**Epidermal growth factor receptor substrate 15-like 1 (EGK_10274) in Macaca mulatta [G7NMP3]**

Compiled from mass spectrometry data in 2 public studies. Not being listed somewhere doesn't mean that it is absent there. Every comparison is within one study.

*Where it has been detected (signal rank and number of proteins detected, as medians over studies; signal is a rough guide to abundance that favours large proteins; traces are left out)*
  thymus; #3400 of 6800 (1 study)
  superior temporal gyrus; #3500 of 6000 (1 study)
  hypothalamus; #3900 of 6100 (1 study)

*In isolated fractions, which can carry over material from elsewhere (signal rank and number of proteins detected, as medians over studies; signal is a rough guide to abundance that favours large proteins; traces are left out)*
  prefrontal cortex, heat-stable fraction; #360 of 1200 (1 study)